# gatb, Glutamyl-tRNA(Gln) amidotransferase subunit B, mitochondrial, Danio rerio [Q7T010]

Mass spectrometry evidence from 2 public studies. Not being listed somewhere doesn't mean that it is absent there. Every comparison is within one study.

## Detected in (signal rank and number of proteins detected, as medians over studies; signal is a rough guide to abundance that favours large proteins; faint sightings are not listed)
* liver: no. 2800 of 5200 (1 study)
* ventricle: no. 2900 of 5000 (1 study)
* atrium: no. 3600 of 5300 (1 study)